Chloroquine versus untreated in MAP1LC3B-knockout human triple-negative breast cancer cells: small extracellular vesicle proteome

Small extracellular vesicles were isolated from triple-negative breast cancer cells lacking MAP1LC3B (LC3B), grown with or without chloroquine, and compared by isobaric-tag proteomics. Chloroquine raises lysosomal pH and blocks lysosomal degradation and autophagic flux. Other ATG8-family proteins, including the GABARAPs, remain present in these cells.

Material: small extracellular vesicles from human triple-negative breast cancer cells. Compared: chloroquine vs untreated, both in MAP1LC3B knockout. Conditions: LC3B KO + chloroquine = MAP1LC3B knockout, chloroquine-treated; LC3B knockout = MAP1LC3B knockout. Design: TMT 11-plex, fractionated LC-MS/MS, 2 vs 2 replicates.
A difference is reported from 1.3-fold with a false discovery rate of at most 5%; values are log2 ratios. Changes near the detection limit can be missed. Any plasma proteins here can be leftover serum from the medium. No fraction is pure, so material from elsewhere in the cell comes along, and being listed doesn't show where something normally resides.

Of 6709 proteins compared, 117 were higher and 5 lower in “LC3B KO + chloroquine” than in “LC3B knockout”.

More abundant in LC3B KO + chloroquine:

| gene | protein | log2 fold change | consistent replicates |
| --- | --- | --- | --- |
| PIWIL1 | Piwi-like protein 1 | +1.8 | 2/2 |
| TAX1BP1 | Tax1-binding protein 1 | +1.6 | 2/2 |
| NBR1 | Next to BRCA1 gene 1 protein | +1.6 | 2/2 |
| NCOA4 | Nuclear receptor coactivator 4 | +1.6 | 2/2 |
| GABARAPL2 | Gamma-aminobutyric acid receptor-associated protein-like 2 | +1.5 | 2/2 |
| GINM1 | Glycoprotein integral membrane protein 1 | +1.4 | 2/2 |
| ITM2B | Integral membrane protein 2B | +1.4 | 2/2 |
| GABARAP | Gamma-aminobutyric acid receptor-associated protein | +1.3 | 2/2 |
| APLP2 | Amyloid beta precursor like protein 2 | +1.3 | 2/2 |
| CALCOCO2 | Calcium-binding and coiled-coil domain-containing protein 2 | +1.3 | 2/2 |
| CCN1 | CCN family member 1 | +1.2 | 2/2 |
| HGFAC | Hepatocyte growth factor activator serine protease | +1.2 | 2/2 |
| ADIPOR1 | Adiponectin receptor protein 1 | +1.2 | 2/2 |
| CACNA1I | Voltage-dependent T-type calcium channel subunit alpha-1I | +1.2 | 2/2 |
| NDFIP1 | NEDD4 family-interacting protein 1 | +1.1 | 2/2 |
| APP | Amyloid-beta precursor protein | +1.1 | 2/2 |
| BMP4 | Bone morphogenetic protein 4 | +1.1 | 2/2 |
| NRSN2 | Neurensin-2 | +1.1 | 2/2 |
| CLDN4 | Claudin-4 | +1.1 | 2/2 |
| TMEM59 | Transmembrane protein 59 | +1.0 | 2/2 |
| SERINC1 | Serine incorporator 1 | +1.0 | 2/2 |
| PLEKHB2 | Pleckstrin homology domain-containing family B member 2 | +1.0 | 2/2 |
| LAPTM4B | Lysosomal-associated transmembrane protein 4B | +1.0 | 2/2 |
| IFNGR1 | Interferon gamma receptor 1 | +1.0 | 2/2 |
| FAT1 | Protocadherin Fat 1 | +0.9 | 2/2 |
| COL13A1 | Collagen alpha-1(XIII) chain | +0.9 | 2/2 |
| F2R | Proteinase-activated receptor 1 | +0.9 | 2/2 |
| CRIM1 | Cysteine-rich motor neuron 1 protein | +0.9 | 2/2 |
| CLDND1 | Claudin domain-containing protein 1 | +0.9 | 2/2 |
| SEMA3C | Semaphorin-3C | +0.9 | 2/2 |
| ITM2C | Integral membrane protein 2C | +0.9 | 2/2 |
| UGCG | Ceramide glucosyltransferase | +0.9 | 2/2 |
| SERINC3 | Serine incorporator 3 | +0.9 | 2/2 |
| CD81 | CD81 antigen | +0.9 | 2/2 |
| TNFRSF1A | Tumor necrosis factor receptor superfamily member 1A | +0.9 | 2/2 |
| ANTXR2 | Anthrax toxin receptor 2 | +0.9 | 2/2 |
| SLC2A1 | Solute carrier family 2, facilitated glucose transporter member 1 | +0.9 | 2/2 |
| SPINT2 | Kunitz-type protease inhibitor 2 | +0.9 | 2/2 |
| PNKD | Probable thioesterase PNKD | +0.9 | 2/2 |
| F2RL1 | Proteinase-activated receptor 2 | +0.9 | 2/2 |
| QSOX1 | Sulfhydryl oxidase 1 | +0.8 | 2/2 |
| AXL | Tyrosine-protein kinase receptor UFO | +0.8 | 2/2 |
| KCT2 | Keratinocyte-associated transmembrane protein 2 | +0.8 | 2/2 |
| CHST11 | Carbohydrate sulfotransferase 11 | +0.8 | 2/2 |
| SLC4A2 | Anion exchange protein 2 | +0.8 | 2/2 |
| SLC39A1 | Zinc transporter ZIP1 | +0.8 | 2/2 |
| TMEM127 | Transmembrane protein 127 | +0.8 | 2/2 |
| GAS6 | Growth arrest-specific protein 6 | +0.8 | 2/2 |
| RNF24 | RING finger protein 24 | +0.8 | 2/2 |
| MAP1LC3A | Microtubule-associated protein 1 light chain 3 alpha | +0.8 | 2/2 |
| NRP2 | Neuropilin-2 | +0.8 | 2/2 |
| NOTCH2 | Neurogenic locus notch homolog protein 2 | +0.7 | 2/2 |
| ANTXR1 | Anthrax toxin receptor 1 | +0.7 | 2/2 |
| RNF19A | E3 ubiquitin-protein ligase RNF19A | +0.7 | 2/2 |
| PCDHB11 | Protocadherin beta-11 | +0.7 | 2/2 |
| PCDHGB2 | Protocadherin gamma-B2 | +0.7 | 2/2 |
| FZD7 | Frizzled-7 | +0.7 | 2/2 |
| TMEM248 | Transmembrane protein 248 | +0.7 | 2/2 |
| HLA-E | HLA class I histocompatibility antigen, alpha chain E | +0.7 | 2/2 |
| BACE2 | Beta-secretase 2 | +0.7 | 2/2 |
| IL6ST | Interleukin-6 receptor subunit beta | +0.7 | 2/2 |
| TMEM263 | Transmembrane protein 263 | +0.7 | 2/2 |
| SNX17 | Sorting nexin-17 | +0.7 | 2/2 |
| LDLR | Low-density lipoprotein receptor | +0.7 | 2/2 |
| EPHA2 | Ephrin type-A receptor 2 | +0.7 | 2/2 |
| SDC2 | Syndecan-2 | +0.7 | 2/2 |
| ADGRF5 | Adhesion G protein-coupled receptor F5 | +0.7 | 2/2 |
| LAPTM4A | Lysosomal-associated transmembrane protein 4A | +0.7 | 2/2 |
| PTTG1IP | Pituitary tumor-transforming gene 1 protein-interacting protein | +0.7 | 2/2 |
| MICA | MHC class I polypeptide-related sequence A | +0.7 | 2/2 |
| EFNB2 | Ephrin-B2 | +0.6 | 2/2 |
| COL12A1 | Collagen alpha-1(XII) chain | +0.6 | 2/2 |
| FZD6 | Frizzled-6 | +0.6 | 2/2 |
| MXRA8 | Matrix remodeling-associated protein 8 | +0.6 | 2/2 |
| PLPP3 | Phospholipid phosphatase 3 | +0.6 | 2/2 |
| LTBR | Tumor necrosis factor receptor superfamily member 3 | +0.6 | 2/2 |
| BMPR2 | Bone morphogenetic protein receptor type-2 | +0.6 | 2/2 |
| PCDHGB1 | Protocadherin gamma-B1 | +0.6 | 2/2 |
| IL13RA1 | Interleukin-13 receptor subunit alpha-1 | +0.6 | 2/2 |
| SLC35F2 | Solute carrier family 35 member F2 | +0.6 | 2/2 |
| IFITM3 | Interferon-induced transmembrane protein 3 | +0.6 | 2/2 |
| PSAP | Prosaposin | +0.6 | 2/2 |
| TMEM87B | Transmembrane protein 87B | +0.6 | 2/2 |
| TGFBR1 | TGF-beta receptor type-1 | +0.6 | 2/2 |
| HLA-A | HLA class I histocompatibility antigen, A alpha chain | +0.6 | 2/2 |
| PTPRS | Receptor-type tyrosine-protein phosphatase S | +0.6 | 2/2 |
| ADAM10 | Disintegrin and metalloproteinase domain-containing protein 10 | +0.6 | 2/2 |
| STARD7 | StAR-related lipid transfer protein 7, mitochondrial | +0.6 | 2/2 |
| PTPRF | Receptor-type tyrosine-protein phosphatase F | +0.6 | 2/2 |
| SLC39A14 | Metal cation symporter ZIP14 | +0.6 | 2/2 |
| TMEM30A | Cell cycle control protein 50A | +0.6 | 2/2 |
| CD46 | Membrane cofactor protein | +0.5 | 2/2 |
| SGMS2 | Phosphatidylcholine:ceramide cholinephosphotransferase 2 | +0.5 | 2/2 |
| LGR4 | Leucine-rich repeat-containing G-protein coupled receptor 4 | +0.5 | 2/2 |
| OSMR | Oncostatin-M-specific receptor subunit beta | +0.5 | 2/2 |
| ADAM9 | Disintegrin and metalloproteinase domain-containing protein 9 | +0.5 | 2/2 |
| LIFR | Leukemia inhibitory factor receptor | +0.5 | 2/2 |
| SLC12A7 | Solute carrier family 12 member 7 | +0.5 | 2/2 |
| SLC12A2 | Solute carrier family 12 member 2 | +0.5 | 2/2 |
| DCBLD2 | Discoidin, CUB and LCCL domain-containing protein 2 | +0.5 | 2/2 |
| PRKAR1A | cAMP-dependent protein kinase type I-alpha regulatory subunit | +0.5 | 2/2 |
| LPAR1 | Lysophosphatidic acid receptor 1 | +0.5 | 2/2 |
| F11R | Junctional adhesion molecule A | +0.5 | 2/2 |
| TMEM87A | Transmembrane protein 87A | +0.5 | 2/2 |
| GOLIM4 | Golgi integral membrane protein 4 | +0.5 | 2/2 |
| CMIP | C-Maf-inducing protein | +0.5 | 2/2 |
| SCYL3 | Protein-associating with the carboxyl-terminal domain of ezrin | +0.5 | 2/2 |
| MPZL1 | Myelin protein zero-like protein 1 | +0.5 | 2/2 |
| AKAP11 | A-kinase anchor protein 11 | +0.4 | 2/2 |
| SLC5A3 | Sodium/myo-inositol cotransporter | +0.4 | 2/2 |
| STEAP3 | Metalloreductase STEAP3 | +0.4 | 2/2 |
| TXNIP | Thioredoxin-interacting protein | +0.4 | 2/2 |
| ROR1 | Inactive tyrosine-protein kinase transmembrane receptor ROR1 | +0.4 | 2/2 |
| OPTN | Optineurin | +0.4 | 2/2 |
| TM9SF4 | Transmembrane 9 superfamily member 4 | +0.4 | 2/2 |
| SLC12A4 | Solute carrier family 12 member 4 | +0.4 | 2/2 |
| LRRC8A | Volume-regulated anion channel subunit LRRC8A | +0.4 | 2/2 |

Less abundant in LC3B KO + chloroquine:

| gene name | protein name | log2 fold change | consistent replicates |
| --- | --- | --- | --- |
| SCPEP1 | Retinoid-inducible serine carboxypeptidase | -0.6 | 2/2 |
| TYMS | Thymidylate synthase | -0.5 | 2/2 |
| RRM2 | Ribonucleoside-diphosphate reductase subunit M2 | -0.5 | 2/2 |
| RRM1 | Ribonucleoside-diphosphate reductase large subunit | -0.4 | 2/2 |
| CTSA | Lysosomal protective protein | -0.4 | 2/2 |

Even without LC3B, chloroquine raises GABARAP, GABARAPL2 and the autophagy receptors TAX1BP1, NBR1, NCOA4 and CALCOCO2 in the vesicles. Endolysosomal membrane proteins such as LAPTM4A, LAPTM4B, ITM2B and APP also rise. Among the few decreases are SCPEP1, CTSA and the nucleotide-synthesis enzymes TYMS, RRM1 and RRM2.